**VIT_18s0001g07280, Glucose-6-phosphate isomerase, Vitis vinifera**

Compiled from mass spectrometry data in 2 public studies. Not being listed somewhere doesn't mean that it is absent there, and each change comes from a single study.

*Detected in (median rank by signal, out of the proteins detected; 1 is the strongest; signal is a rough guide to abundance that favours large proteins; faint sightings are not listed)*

  young leaf — no. 240 of 2400 (1 study)
  young leaf (Vitis vinifera with Grapevine red blotch virus) — no. 250 of 2400 (1 study)
  leaf (Vitis vinifera with Grapevine red blotch virus) — no. 510 of 3000 (1 study)
  leaf — no. 500 of 2900 (1 study)
  berry mesocarp — no. 550 of 1400 (1 study)
  leaf petiole (Vitis vinifera with Grapevine red blotch virus) — no. 1700 of 4000 (1 study)
  leaf petiole — no. 1800 of 3900 (1 study)

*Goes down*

  berry mesocarp of Niagara Rosada grapevine; veraison vs pre-veraison: 2.6× (n=3)
  berry mesocarp of Niagara Rosada grapevine; post-veraison vs pre-veraison: 2.2× (n=3)